# Plasma lipid-soluble metabolites and heme products in unstressed mdx versus wild-type mice

Mdx mice carry a dystrophin mutation and model Duchenne muscular dystrophy. Plasma from unstressed male mdx and wild-type mice was analysed with a targeted panel of stress-related metabolites that includes heme breakdown products. Blood was drawn by cardiac puncture after euthanasia.

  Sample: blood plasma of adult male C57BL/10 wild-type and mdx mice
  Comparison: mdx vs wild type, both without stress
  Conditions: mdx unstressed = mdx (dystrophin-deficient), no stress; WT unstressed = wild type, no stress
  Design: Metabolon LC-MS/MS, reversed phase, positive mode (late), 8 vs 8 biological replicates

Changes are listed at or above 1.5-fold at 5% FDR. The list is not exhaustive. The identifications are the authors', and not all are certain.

Of 10 compounds tested, 1 was higher and none lower in “mdx unstressed” than in “WT unstressed”.

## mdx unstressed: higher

| metabolite | fold | consistent replicates |
| --- | --- | --- |
| Biliverdin | 3.4x | 7/7 |

Biliverdin, formed when heme oxygenase breaks down heme, is higher in mdx plasma. Heme oxygenase is induced in inflamed, degenerating muscle. Cardiac-puncture blood can be partly hemolysed, which may add variability to heme-derived metabolites.